CHERP, CHERP protein, Bos taurus [A8E648]

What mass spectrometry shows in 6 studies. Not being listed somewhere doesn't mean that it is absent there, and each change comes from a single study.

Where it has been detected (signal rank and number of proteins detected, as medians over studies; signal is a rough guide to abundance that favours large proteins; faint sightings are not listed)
- MDBK cells: #1200 of 3100 (1 study)
- MDBK cells (Bos taurus with Caprine alphaherpesvirus 1): #1200 of 3100 (1 study)
- blastocyst: #1600 of 2300 (1 study)
- granulosa cells: #2200 of 4100 (1 study)
- anterior pituitary: #2400 of 3800 (1 study)
- testis: #2600 of 4400 (1 study)
- arcuate nucleus: #2800 of 4300 (1 study)